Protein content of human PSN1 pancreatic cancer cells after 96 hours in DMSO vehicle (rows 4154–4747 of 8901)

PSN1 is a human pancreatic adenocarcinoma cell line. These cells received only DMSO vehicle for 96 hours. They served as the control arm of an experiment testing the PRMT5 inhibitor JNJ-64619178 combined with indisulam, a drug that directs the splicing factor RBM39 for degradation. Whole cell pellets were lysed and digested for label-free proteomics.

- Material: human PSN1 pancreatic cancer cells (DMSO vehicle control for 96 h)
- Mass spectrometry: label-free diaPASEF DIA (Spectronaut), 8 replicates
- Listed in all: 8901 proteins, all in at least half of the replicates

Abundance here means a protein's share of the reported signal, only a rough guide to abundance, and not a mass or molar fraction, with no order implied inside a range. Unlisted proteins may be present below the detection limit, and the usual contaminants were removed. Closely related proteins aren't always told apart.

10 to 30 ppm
gene name,protein
ABCC4,ATP-binding cassette sub-family C member 4
ABHD5,1-acylglycerol-3-phosphate O-acyltransferase ABHD5
ABL2,Tyrosine-protein kinase ABL2
ACBD6,Acyl-CoA-binding domain-containing protein 6
ACOX3,Peroxisomal acyl-coenzyme A oxidase 3
ACSF3,"Malonate--CoA ligase ACSF3, mitochondrial"
ACTR5,Actin-related protein 5
ADAM9,Disintegrin and metalloproteinase domain-containing protein 9
ADGRE5,Adhesion G protein-coupled receptor E5
ADPGK,ADP-dependent glucokinase
AFF4,AF4/FMR2 family member 4
AGPAT1,1-acyl-sn-glycerol-3-phosphate acyltransferase alpha
AGPAT3,1-acyl-sn-glycerol-3-phosphate acyltransferase gamma
AHR,Aryl hydrocarbon receptor
AK6,Adenylate kinase isoenzyme 6
AKAP13,A-kinase anchor protein 13
AKTIP,AKT-interacting protein
ALAD,Delta-aminolevulinic acid dehydratase
ALDH3A1,"Aldehyde dehydrogenase, dimeric NADP-preferring"
ALG3,"Dol-P-Man:Man(5)GlcNAc(2)-PP-Dol alpha-1,3-mannosyltransferase"
ALKBH2,DNA oxidative demethylase ALKBH2
ALKBH4,Alpha-ketoglutarate-dependent dioxygenase alkB homolog 4
AMMECR1,Nuclear protein AMMECR1
ANKLE2,Ankyrin repeat and LEM domain-containing protein 2
ANKRD17,Ankyrin repeat domain-containing protein 17
ANO10,Anoctamin-10
ANO6,Anoctamin-6
AP1G2,AP-1 complex subunit gamma-like 2
AP1S2,AP-1 complex subunit sigma-2
AP3M2,AP-3 complex subunit mu-2
APOBEC3C,DNA dC->dU-editing enzyme APOBEC-3C
ARAP2,"Arf-GAP with Rho-GAP domain, ANK repeat and PH domain-containing protein 2"
ARFGEF1,Brefeldin A-inhibited guanine nucleotide-exchange protein 1
ARHGAP35,Rho GTPase-activating protein 35
ARHGAP45,Rho GTPase-activating protein 45
ARHGEF18,Rho guanine nucleotide exchange factor 18
ARHGEF28,Rho guanine nucleotide exchange factor 28
ARL6IP6,ADP-ribosylation factor-like protein 6-interacting protein 6
ARMH3,Armadillo-like helical domain-containing protein 3
ARPP19,cAMP-regulated phosphoprotein 19
ASAH1,Acid ceramidase
ASCC1,Activating signal cointegrator 1 complex subunit 1
ASDURF,ASNSD1 upstream open reading frame protein
ATG4B,Cysteine protease ATG4B
ATP11C,Phospholipid-transporting ATPase IG
ATP5MF,"ATP synthase F(0) complex subunit f, mitochondrial"
ATXN7L3B,Ataxin-7-like protein 3B
AURKA,Aurora kinase A
AVL9,Late secretory pathway protein AVL9 homolog
BBX,HMG box transcription factor BBX
BCL10,B-cell lymphoma/leukemia 10
BCL7A,B-cell CLL/lymphoma 7 protein family member A
BCR,Breakpoint cluster region protein
BDH2,Dehydrogenase/reductase SDR family member 6
BICD1,Protein bicaudal D homolog 1
BORCS5,BLOC-1-related complex subunit 5
BPNT2,"Golgi-resident adenosine 3',5'-bisphosphate 3'-phosphatase"
BUD23,18S rRNA (guanine-N(7))-methyltransferase
C17orf75,Protein Njmu-R1
C19orf25,UPF0449 protein C19orf25
C19orf47,Uncharacterized protein C19orf47
C1orf52,UPF0690 protein C1orf52
CAB39L,Calcium-binding protein 39-like
CAMSAP2,Calmodulin-regulated spectrin-associated protein 2
CARD19,Caspase recruitment domain-containing protein 19
CARNMT1,Carnosine N-methyltransferase
CASC3,Protein CASC3
CBR4,3-oxoacyl-[acyl-carrier-protein] reductase
CBX8,Chromobox protein homolog 8
CC2D1B,Coiled-coil and C2 domain-containing protein 1B
CCDC12,Coiled-coil domain-containing protein 12
CCDC88C,Protein Daple
CCNB1,G2/mitotic-specific cyclin-B1
CCNT1,Cyclin-T1
CD46,Membrane cofactor protein
CD59,CD59 glycoprotein
CD81,CD81 antigen
CDC123,Translation initiation factor eIF2 assembly protein
CDK5RAP1,Mitochondrial tRNA methylthiotransferase CDK5RAP1
CDKN2B,Cyclin-dependent kinase 4 inhibitor B
CENPC,Centromere protein C
CEP250,Centrosome-associated protein CEP250
CHAF1B,Chromatin assembly factor 1 subunit B
CHD8,Chromodomain-helicase-DNA-binding protein 8
CHKA,Choline kinase alpha
CHMP4C,Charged multivesicular body protein 4c
CHMP7,Charged multivesicular body protein 7
CIAO2B,Cytosolic iron-sulfur assembly component 2B
CIB1,Calcium and integrin-binding protein 1
CLCN3,H(+)/Cl(-) exchange transporter 3
CLGN,Calmegin
CLN6,Ceroid-lipofuscinosis neuronal protein 6
CNOT6L,CCR4-NOT transcription complex subunit 6-like
COA1,Cytochrome c oxidase assembly factor 1 homolog
COG8,Conserved oligomeric Golgi complex subunit 8
COMMD4,COMM domain-containing protein 4
COMMD6,COMM domain-containing protein 6
COMTD1,Catechol O-methyltransferase domain-containing protein 1
COPRS,Coordinator of PRMT5 and differentiation stimulator
COPS7A,COP9 signalosome complex subunit 7a
COX14,Cytochrome c oxidase assembly protein COX14
COX15,Heme A synthase COX15
CPSF4,Cleavage and polyadenylation specificity factor subunit 4
CSNK1G1,Casein kinase I isoform gamma-1
CTDSPL2,CTD small phosphatase-like protein 2
CTU1,Cytoplasmic tRNA 2-thiolation protein 1
CTU2,Cytoplasmic tRNA 2-thiolation protein 2
CUTC,Copper homeostasis protein cutC homolog
CUX1,Homeobox protein cut-like 1
CXXC1,CXXC-type zinc finger protein 1
CYB5A,Cytochrome b5
CYBC1,Cytochrome b-245 chaperone 1
DAXX,Death domain-associated protein 6
DCAF6,DDB1- and CUL4-associated factor 6
DCBLD2,"Discoidin, CUB and LCCL domain-containing protein 2"
DCP1A,mRNA-decapping enzyme 1A
DCTD,Deoxycytidylate deaminase
DCTN6,Dynactin subunit 6
DDX43,Probable ATP-dependent RNA helicase DDX43
DECR2,"Peroxisomal 2,4-dienoyl-CoA reductase [(3E)-enoyl-CoA-producing]"
DENND10,DENN domain-containing protein 10
DHPS,Deoxyhypusine synthase
DNAJB12,DnaJ homolog subfamily B member 12
DNAJC30,"DnaJ homolog subfamily C member 30, mitochondrial"
DNLZ,DNL-type zinc finger protein
DOCK6,Dedicator of cytokinesis protein 6
DTWD1,tRNA-uridine aminocarboxypropyltransferase 1
DUSP4,Dual specificity protein phosphatase 4
E2F4,Transcription factor E2F4
EBAG9,Receptor-binding cancer antigen expressed on SiSo cells
EDEM1,ER degradation-enhancing alpha-mannosidase-like protein 1
EED,Embryonic ectoderm development
EGLN1,Egl nine homolog 1
EHBP1,EH domain-binding protein 1
EHMT2,Histone-lysine N-methyltransferase EHMT2
EI24,Etoposide-induced protein 2.4 homolog
ELF1,ETS-related transcription factor Elf-1
ELL,RNA polymerase II elongation factor ELL
ELP5,Elongator complex protein 5
ELP6,Elongator complex protein 6
EMC8,ER membrane protein complex subunit 8
EMSY,BRCA2-interacting transcriptional repressor EMSY
ENY2,Transcription and mRNA export factor ENY2
EP400,E1A-binding protein p400
EPHA4,Ephrin type-A receptor 4
EPN2,Epsin-2
ERCC6L,DNA excision repair protein ERCC-6-like
ERGIC2,Endoplasmic reticulum-Golgi intermediate compartment protein 2
ESRRA,Steroid hormone receptor ERR1
ESS2,Splicing factor ESS-2 homolog
ETFRF1,Electron transfer flavoprotein regulatory factor 1
F8A1,40-kDa huntingtin-associated protein
FABP6,Gastrotropin
FADS1,Acyl-CoA (8-3)-desaturase
FAM107B,Protein FAM107B
FAM136A,Protein FAM136A
FAM210A,Protein FAM210A
FANCI,Fanconi anemia group I protein
FARS2,"Phenylalanine--tRNA ligase, mitochondrial"
FBXL19,F-box/LRR-repeat protein 19
FBXL20,F-box/LRR-repeat protein 20
FBXO45,F-box/SPRY domain-containing protein 1
FBXW11,F-box/WD repeat-containing protein 11
FBXW9,F-box/WD repeat-containing protein 9
FER,Tyrosine-protein kinase Fer
FHIP1B,FHF complex subunit HOOK-interacting protein 1B
FHIP2A,FHF complex subunit HOOK interacting protein 2A
FITM2,Acyl-coenzyme A diphosphatase FITM2
FKBP11,Peptidyl-prolyl cis-trans isomerase FKBP11
FKBP7,Peptidyl-prolyl cis-trans isomerase FKBP7
FLVCR1,Choline/ethanolamine transporter FLVCR1
FMN1,Formin-1
FN3KRP,Ketosamine-3-kinase
FNDC3A,Fibronectin type-III domain-containing protein 3A
FPGT,Fucose-1-phosphate guanylyltransferase
FRA10AC1,Protein FRA10AC1
FRMD8,FERM domain-containing protein 8
FUNDC2,FUN14 domain-containing protein 2
GALNT1,Polypeptide N-acetylgalactosaminyltransferase 1
GALNT14,Polypeptide N-acetylgalactosaminyltransferase 14
GALNT4,Polypeptide N-acetylgalactosaminyltransferase 4
GCA,Grancalcin
GDE1,Glycerophosphodiester phosphodiesterase 1
GDF15,Growth/differentiation factor 15
GGCX,Vitamin K-dependent gamma-carboxylase
GLCE,D-glucuronyl C5-epimerase
GLRX,Glutaredoxin-1
GLTP,Glycolipid transfer protein
GMIP,GEM-interacting protein
GNPDA2,Glucosamine-6-phosphate deaminase 2
GPALPP1,GPALPP motifs-containing protein 1
GPATCH11,G patch domain-containing protein 11
GPCPD1,Glycerophosphocholine phosphodiesterase GPCPD1
GPSM1,G protein signaling modulator 1
GPX1,Glutathione peroxidase 1
GSK3A,Glycogen synthase kinase-3 alpha
GSPT2,Eukaryotic peptide chain release factor GTP-binding subunit ERF3B
GSTM2,Glutathione S-transferase Mu 2
GTF2A1,Transcription initiation factor IIA subunit 1
GTF2H1,General transcription factor IIH subunit 1
GTF2H3,General transcription factor IIH subunit 3
GTPBP3,"5-taurinomethyluridine-[tRNA] synthase subunit GTPB3, mitochondrial"
H0YIV9,"Glutamyl-tRNA(Gln) amidotransferase subunit C, mitochondrial"
HDAC3,Histone deacetylase 3
HDAC7,Histone deacetylase 7
HDGFL3,Hepatoma-derived growth factor-related protein 3
HEATR5B,HEAT repeat-containing protein 5B
HELLS,Lymphoid-specific helicase
HEMK2,Methyltransferase HEMK2
HERC2,E3 ubiquitin-protein ligase HERC2
HIRA,Protein HIRA
HLA-H,"Putative HLA class I histocompatibility antigen, alpha chain H"
HPS3,BLOC-2 complex member HPS3
HRH1,Histamine H1 receptor
HROB,Homologous recombination OB-fold protein
HS2ST1,Heparan sulfate 2-O-sulfotransferase 1
HSD17B8,(3R)-3-hydroxyacyl-CoA dehydrogenase
HYPK,Huntingtin-interacting protein K
IFT56,Intraflagellar transport protein 56
IKBKB,Inhibitor of nuclear factor kappa-B kinase subunit beta
INO80E,INO80 complex subunit E
INPP4B,Inositol polyphosphate 4-phosphatase type II
INPP5B,"Type II inositol 1,4,5-trisphosphate 5-phosphatase"
INPP5F,Phosphatidylinositide phosphatase SAC2
INTS14,Integrator complex subunit 14
IPO13,Importin-13
ISCA2,"Iron-sulfur cluster assembly 2 homolog, mitochondrial"
ITPR2,"Inositol 1,4,5-trisphosphate-gated calcium channel ITPR2"
JMY,Junction-mediating and -regulatory protein
JUND,Transcription factor JunD
KATNA1,Katanin p60 ATPase-containing subunit A1
KCNN4,Intermediate conductance calcium-activated potassium channel protein 4
KDELR3,ER lumen protein-retaining receptor 3
KDM5C,Lysine-specific demethylase 5C
KIAA1217,Sickle tail protein homolog
KIF11,Kinesin-like protein KIF11
KIF13B,Kinesin-like protein KIF13B
KIF15,Kinesin-like protein KIF15
KIF3B,Kinesin-like protein KIF3B
KIF4A,Chromosome-associated kinesin KIF4A
KIFC3,Kinesin-like protein KIFC3
KIN,DNA/RNA-binding protein KIN17
KIRREL1,Kin of IRRE-like protein 1
KLF4,Krueppel-like factor 4
KMT2A,Histone-lysine N-methyltransferase 2A
KMT2C,Histone-lysine N-methyltransferase 2C
KNTC1,Kinetochore-associated protein 1
LAMA5,Laminin subunit alpha-5
LANCL2,LanC-like protein 2
LETMD1,LETM1 domain-containing protein 1
LGALS8,Galectin-8
LIPA,Lysosomal acid lipase/cholesteryl ester hydrolase
LLGL1,Lethal(2) giant larvae protein homolog 1
LMAN2L,VIP36-like protein
LMBR1,Limb region 1 protein homolog
LMF2,Lipase maturation factor 2
LONP2,"Lon protease homolog 2, peroxisomal"
LRCH1,Leucine-rich repeat and calponin homology domain-containing protein 1
LRP1,Prolow-density lipoprotein receptor-related protein 1
LRRC1,Leucine-rich repeat-containing protein 1
LRRC41,Leucine-rich repeat-containing protein 41
LRRC57,Leucine-rich repeat-containing protein 57
LRRC8D,Volume-regulated anion channel subunit LRRC8D
LXN,Latexin
LYRM7,Complex III assembly factor LYRM7
LYSMD2,LysM and putative peptidoglycan-binding domain-containing protein 2
M6PR,Cation-dependent mannose-6-phosphate receptor
MACO1,Macoilin
MAEA,E3 ubiquitin-protein transferase MAEA
MAFG,Transcription factor MafG
MAN1A2,"Mannosyl-oligosaccharide 1,2-alpha-mannosidase IB"
MAN1B1,"Endoplasmic reticulum mannosyl-oligosaccharide 1,2-alpha-mannosidase"
MAOB,Amine oxidase [flavin-containing] B
MAPK8IP3,C-Jun-amino-terminal kinase-interacting protein 3
MAPRE2,Microtubule-associated protein RP/EB family member 2
MAPRE3,Microtubule-associated protein RP/EB family member 3
MAZ,Myc-associated zinc finger protein
MBP,Myelin basic protein
MDC1,Mediator of DNA damage checkpoint protein 1
MED11,Mediator of RNA polymerase II transcription subunit 11
MED22,Mediator of RNA polymerase II transcription subunit 22
MED27,Mediator of RNA polymerase II transcription subunit 27
MED4,Mediator of RNA polymerase II transcription subunit 4
MERTK,Tyrosine-protein kinase Mer
METTL21A,Protein N-lysine methyltransferase METTL21A
MGA,MAX dimerization protein MGA
MGAT2,"Alpha-1,6-mannosyl-glycoprotein 2-beta-N-acetylglucosaminyltransferase"
MICALL1,MICAL-like protein 1
MICU1,"Calcium uptake protein 1, mitochondrial"
MICU2,"Calcium uptake protein 2, mitochondrial"
MIOS,GATOR2 complex protein MIOS
MLH1,DNA mismatch repair protein Mlh1
MLLT1,Protein ENL
MOB2,MOB kinase activator 2
MORC2,ATPase MORC2
MORC3,MORC family CW-type zinc finger protein 3
MORF4L1,Mortality factor 4-like protein 1
MPHOSPH6,M-phase phosphoprotein 6
MRPL32,Large ribosomal subunit protein bL32m
MRPS12,Small ribosomal subunit protein uS12m
MTA3,Metastasis-associated protein MTA3
MTARC2,Mitochondrial amidoxime reducing component 2
MTERF4,"Transcription termination factor 4, mitochondrial"
MTMR14,"Phosphatidylinositol-3,5-bisphosphate 3-phosphatase MTMR14"
MTRR,Methionine synthase reductase
MYEF2,Myelin expression factor 2
MYH1,Myosin-1
MYH4,Myosin-4
MYO19,Unconventional myosin-XIX
NAA20,N-alpha-acetyltransferase 20
NAA30,N-alpha-acetyltransferase 30
NAA40,N-alpha-acetyltransferase 40
NANP,N-acylneuraminate-9-phosphatase
NAT14,Probable N-acetyltransferase 14
NCKIPSD,NCK-interacting protein with SH3 domain
NCSTN,Nicastrin
NDFIP1,NEDD4 family-interacting protein 1
NDUFAF6,"NADH dehydrogenase (ubiquinone) complex I, assembly factor 6"
NDUFS5,NADH dehydrogenase [ubiquinone] iron-sulfur protein 5
NECAP1,Adaptin ear-binding coat-associated protein 1
NEPRO,Nucleolus and neural progenitor protein
NF2,Merlin
NFAT5,Nuclear factor of activated T-cells 5
NFIC,Nuclear factor 1 C-type
NFIX,Nuclear factor 1 X-type
NFU1,"NFU1 iron-sulfur cluster scaffold homolog, mitochondrial"
NIPA1,Magnesium transporter NIPA1
NIPA2,Magnesium transporter NIPA2
NISCH,Nischarin
NOL3,Nucleolar protein 3
NR2C2AP,Nuclear receptor 2C2-associated protein
NR2F6,Nuclear receptor subfamily 2 group F member 6
NR3C1,Glucocorticoid receptor
NRF1,Nuclear respiratory factor 1
NSL1,Kinetochore-associated protein NSL1 homolog
NUBPL,Iron-sulfur cluster transfer protein NUBPL
NUDCD3,NudC domain-containing protein 3
NUDT1,Oxidized purine nucleoside triphosphate hydrolase
NUDT16,U8 snoRNA-decapping enzyme
NUDT3,Diphosphoinositol polyphosphate phosphohydrolase 1
NUDT9,"ADP-ribose pyrophosphatase, mitochondrial"
NXT2,NTF2-related export protein 2
OAS1,2'-5'-oligoadenylate synthase 1
ORC1,Origin recognition complex subunit 1
ORC4,Origin recognition complex subunit 4
ORMDL2,ORM1-like protein 2
OTUD7B,OTU domain-containing protein 7B
OXNAD1,Oxidoreductase NAD-binding domain-containing protein 1
OXSM,"3-oxoacyl-[acyl-carrier-protein] synthase, mitochondrial"
PACS1,Phosphofurin acidic cluster sorting protein 1
PAPOLG,Poly(A) polymerase gamma
PARD3,Partitioning defective 3 homolog
PARD6B,Partitioning defective 6 homolog beta
PARG,Poly(ADP-ribose) glycohydrolase
PBX1,Pre-B-cell leukemia transcription factor 1
PCED1B,PC-esterase domain-containing protein 1B
PCNT,Pericentrin
PDRG1,p53 and DNA damage-regulated protein 1
PDZD11,PDZ domain-containing protein 11
PGPEP1,Pyroglutamyl-peptidase 1
PHAX,Phosphorylated adapter RNA export protein
PHF23,PHD finger protein 23
PHF3,PHD finger protein 3
PI4KA,Phosphatidylinositol 4-kinase alpha
PIGO,"GPI ethanolamine phosphate transferase 3, catalytic subunit"
PIH1D1,PIH1 domain-containing protein 1
PIK3AP1,Phosphoinositide 3-kinase adapter protein 1
PINX1,PIN2/TERF1-interacting telomerase inhibitor 1
PISD,"Phosphatidylserine decarboxylase proenzyme, mitochondrial"
PKP2,Plakophilin-2
PLBD1,Phospholipase B-like 1
PLEKHA1,Pleckstrin homology domain-containing family A member 1
PLK1,Serine/threonine-protein kinase PLK1
PLPP2,Phospholipid phosphatase 2
PLPP3,Phospholipid phosphatase 3
POFUT2,GDP-fucose protein O-fucosyltransferase 2
POLB,DNA polymerase beta
POLD2,DNA polymerase delta subunit 2
POLD3,DNA polymerase delta subunit 3
POLE3,DNA polymerase epsilon subunit 3
POLR1D,DNA-directed RNA polymerases I and III subunit RPAC2
POLR2E,"DNA-directed RNA polymerases I, II, and III subunit RPABC1"
POLR3G,DNA-directed RNA polymerase III subunit RPC7
PON2,Paraoxonase
POP5,Ribonuclease P/MRP protein subunit POP5
PPFIA3,Liprin-alpha-3
PPIL1,Peptidyl-prolyl cis-trans isomerase-like 1
PPP1R12C,Protein phosphatase 1 regulatory subunit 12C
PPP1R3D,Protein phosphatase 1 regulatory subunit 3D
PREPL,Prolyl endopeptidase-like
PRIM1,DNA primase small subunit
PRIM2,DNA primase large subunit
PRKAA2,5'-AMP-activated protein kinase catalytic subunit alpha-2
PRKD2,Serine/threonine-protein kinase D2
PRRC2B,Protein PRRC2B
PRSS3,Trypsin-3
PRTFDC1,Phosphoribosyltransferase domain-containing protein 1
PSMG3,Proteasome assembly chaperone 3
PTGFRN,Prostaglandin F2 receptor negative regulator
PTGR3,Prostaglandin reductase 3
PUDP,Pseudouridine-5'-phosphatase
PXK,PX domain-containing protein kinase-like protein
PYGO2,Pygopus homolog 2
QSOX1,Sulfhydryl oxidase 1
RAB11FIP5,RAB11 family interacting protein 5
RAB24,Ras-related protein Rab-24
RAB27B,Ras-related protein Rab-27B
RAB29,Ras-related protein Rab-7L1
RAB32,Ras-related protein Rab-32
RAB43,Ras-related protein Rab-43
RAB4B,Ras-related protein Rab-4B
RABEP2,Rab GTPase-binding effector protein 2
RABL3,Rab-like protein 3
RALBP1,RalA-binding protein 1
RALGAPA1,Ral GTPase activating protein catalytic subunit alpha 1
RALGPS2,Ras-specific guanine nucleotide-releasing factor RalGPS2
RAMAC,RNA guanine-N7 methyltransferase activating subunit
RAPGEF6,Rap guanine nucleotide exchange factor 6
RASSF4,Ras association domain-containing protein 4
RBM33,RNA-binding protein 33
RBM5,RNA-binding protein 5
RBMS2,"RNA-binding motif, single-stranded-interacting protein 2"
RBMX2,"RNA-binding motif protein, X-linked 2"
RCE1,CAAX prenyl protease 2
RCN3,Reticulocalbin-3
RCOR3,REST corepressor 3
RHOF,Rho-related GTP-binding protein RhoF
RHOT1,Mitochondrial Rho GTPase 1
RIOK1,Serine/threonine-protein kinase RIO1
RPE,Ribulose-phosphate 3-epimerase
RPP21,Ribonuclease P protein subunit p21
RRM2,Ribonucleoside-diphosphate reductase subunit M2
RRM2B,Ribonucleoside-diphosphate reductase subunit M2 B
RSAD1,"Radical S-adenosyl methionine domain-containing protein 1, mitochondrial"
RSBN1L,Lysine-specific demethylase RSBN1L
RWDD1,RWD domain-containing protein 1
RXRA,Retinoic acid receptor RXR-alpha
SARDH,"Sarcosine dehydrogenase, mitochondrial"
SCAF1,"Splicing factor, arginine/serine-rich 19"
SCAMP2,Secretory carrier-associated membrane protein 2
SCO2,"Protein SCO2 homolog, mitochondrial"
SCPEP1,Retinoid-inducible serine carboxypeptidase
SCRN3,Secernin-3
SDF2,Stromal cell-derived factor 2
SDHAF3,"Succinate dehydrogenase assembly factor 3, mitochondrial"
SEC11C,Signal peptidase complex catalytic subunit SEC11C
SELENOK,Selenoprotein K
SELENOT,Thioredoxin reductase-like selenoprotein T
SERPINE1,Plasminogen activator inhibitor 1
SFN,14-3-3 protein sigma
SGTB,Small glutamine-rich tetratricopeptide repeat-containing protein beta
SH2D4A,SH2 domain-containing protein 4A
SHARPIN,Sharpin
SIGMAR1,Sigma non-opioid intracellular receptor 1
SIN3B,Paired amphipathic helix protein Sin3b
SIPA1L1,Signal-induced proliferation-associated 1-like protein 1
SIRT2,NAD-dependent protein deacetylase sirtuin-2
SLC11A2,Natural resistance-associated macrophage protein 2
SLC18B1,MFS-type transporter SLC18B1
SLC1A4,Neutral amino acid transporter A
SLC25A32,Solute carrier family 25 member 32
SLC27A1,Long-chain fatty acid transport protein 1
SLC29A1,Equilibrative nucleoside transporter 1
SLC30A5,Proton-coupled zinc antiporter SLC30A5
SLC30A6,Zinc transporter 6
SLC35C1,GDP-fucose transporter 1
SLC39A11,Zinc transporter ZIP11
SLC39A14,Metal cation symporter ZIP14
SLC4A2,Anion exchange protein 2
SLC5A3,Sodium/myo-inositol cotransporter
SLC7A6,Y+L amino acid transporter 2
SLC9A7,Sodium/hydrogen exchanger 7
SMAP1,Stromal membrane-associated protein 1
SMG5,Nonsense-mediated mRNA decay factor SMG5
SMIM12,Small integral membrane protein 12
SMURF1,E3 ubiquitin-protein ligase SMURF1
SMYD3,Histone-lysine N-methyltransferase SMYD3
SNCG,Gamma-synuclein
SNF8,Vacuolar-sorting protein SNF8
SNRNP27,U4/U6.U5 small nuclear ribonucleoprotein 27 kDa protein
SNX15,Sorting nexin-15
SNX8,Sorting nexin-8
SORBS3,Vinexin
SPATA20,Spermatogenesis-associated protein 20
SPATS2,Spermatogenesis-associated serine-rich protein 2
SPEN,Msx2-interacting protein
SPG21,Maspardin
SRR,Serine racemase
SSH3,Protein phosphatase Slingshot homolog 3
STK11IP,Serine/threonine-protein kinase 11-interacting protein
STRA6,Receptor for retinol uptake STRA6
STRIP1,Striatin-interacting protein 1
STX16,Syntaxin-16
SUDS3,Sin3 histone deacetylase corepressor complex component SDS3
SUMO3,Small ubiquitin-related modifier 3
SUN2,SUN domain-containing protein 2
SYDE1,Rho GTPase-activating protein SYDE1
SYVN1,E3 ubiquitin-protein ligase synoviolin
TADA1,Transcriptional adapter 1
TAF2,Transcription initiation factor TFIID subunit 2
TANC1,Protein TANC1
TANC2,Protein TANC2
TARBP1,tRNA (guanosine(18)-2'-O)-methyltransferase TARBP1
TBCEL,Tubulin-specific chaperone cofactor E-like protein
TDP2,Tyrosyl-DNA phosphodiesterase 2
THAP12,52 kDa repressor of the inhibitor of the protein kinase
THNSL1,Threonine synthase-like 1
TIMM17B,Mitochondrial import inner membrane translocase subunit Tim17-B
TIMM21,Mitochondrial import inner membrane translocase subunit Tim21
TIMM29,Mitochondrial import inner membrane translocase subunit Tim29
TK2,"Thymidine kinase 2, mitochondrial"
TMBIM1,Protein lifeguard 3
TMCC1,Transmembrane and coiled-coil domains protein 1
TMED8,Protein TMED8
TMEM11,"Transmembrane protein 11, mitochondrial"
TMEM131,Transmembrane protein 131
TMEM156,Transmembrane protein 156
TMEM179B,Transmembrane protein 179B
TMEM30A,Cell cycle control protein 50A
TMEM38A,Trimeric intracellular cation channel type A
TMEM41A,Transmembrane protein 41A
TMEM63A,Mechanosensitive cation channel TMEM63A
TMEM87A,Transmembrane protein 87A
TMEM9B,Transmembrane protein 9B
TMLHE,"Trimethyllysine dioxygenase, mitochondrial"
TMT1A,Thiol S-methyltransferase TMT1A
TNIP1,TNFAIP3-interacting protein 1
TOM1,Target of Myb1 membrane trafficking protein
TOM1L1,TOM1-like protein 1
TOR1AIP2,Torsin-1A-interacting protein 2
TOR1B,Torsin-1B
TP53,Cellular tumor antigen p53
TRAPPC1,Trafficking protein particle complex subunit 1
TRAPPC11,Trafficking protein particle complex subunit 11
TRAPPC12,Trafficking protein particle complex subunit 12
TRAPPC6B,Trafficking protein particle complex subunit 6B
TRAPPC8,Trafficking protein particle complex subunit 8
TRIM14,Tripartite motif-containing protein 14
TRIM24,Transcription intermediary factor 1-alpha
TRIOBP,TRIO and F-actin-binding protein
TRIP11,Thyroid receptor-interacting protein 11
TRIP4,Activating signal cointegrator 1
TRMU,Mitochondrial tRNA-specific 2-thiouridylase 1
TSC22D1,TSC22 domain family protein 1
TSEN2,tRNA-splicing endonuclease subunit Sen2
TSPYL1,Testis-specific Y-encoded-like protein 1
TTF2,Transcription termination factor 2
TUBGCP4,Gamma-tubulin complex component 4
TUSC3,Dolichyl-diphosphooligosaccharide--protein glycosyltransferase subunit TUSC3
TWNK,Twinkle mtDNA helicase
TYW5,tRNA wybutosine-synthesizing protein 5
UBA52,Ubiquitin-ribosomal protein eL40 fusion protein
UBAP2,Ubiquitin-associated protein 2
UBL5,Ubiquitin-like protein 5
UHRF1,E3 ubiquitin-protein ligase UHRF1
UIMC1,BRCA1-A complex subunit RAP80
UNC119B,Protein unc-119 homolog B
UPF3B,Regulator of nonsense transcripts 3B
UQCC2,Ubiquinol-cytochrome c reductase complex assembly factor 2
UQCC4,Ubiquinol-cytochrome c reductase complex assembly factor 4
USE1,Vesicle transport protein USE1
USP16,Ubiquitin carboxyl-terminal hydrolase 16
USP25,Ubiquitin carboxyl-terminal hydrolase 25
USP28,Ubiquitin carboxyl-terminal hydrolase 28
VAMP3,Vesicle-associated membrane protein 3
VASH1,Tubulinyl-Tyr carboxypeptidase 1
VHL,von Hippel-Lindau disease tumor suppressor
VIPAS39,Spermatogenesis-defective protein 39 homolog
VPS39,Vam6/Vps39-like protein
VPS51,Vacuolar protein sorting-associated protein 51 homolog
VPS53,Vacuolar protein sorting-associated protein 53 homolog
VTI1A,Vesicle transport through interaction with t-SNAREs homolog 1A
WDFY2,WD repeat and FYVE domain-containing protein 2
WDHD1,WD repeat and HMG-box DNA-binding protein 1
WDR35,WD repeat-containing protein 35
WIPF2,WAS/WASL-interacting protein family member 2
WLS,Protein wntless homolog
XPA,DNA repair protein complementing XP-A cells
XPC,DNA repair protein complementing XP-C cells
XYLB,Xylulose kinase
YBEY,Endoribonuclease YbeY
YIF1A,Protein YIF1A
YPEL5,Protein yippee-like 5
ZGPAT,Zinc finger CCCH-type with G patch domain-containing protein
ZMIZ1,Zinc finger MIZ domain-containing protein 1
ZMYM3,Zinc finger MYM-type protein 3
ZNF185,Zinc finger protein 185
ZNF22,Zinc finger protein 22
ZNF24,Zinc finger protein 24
ZNF592,Zinc finger protein 592
ZNF593,Zinc finger protein 593
ZNFX1,NFX1-type zinc finger-containing protein 1
ZSWIM8,Zinc finger SWIM domain-containing protein 8
ZYG11B,Protein zyg-11 homolog B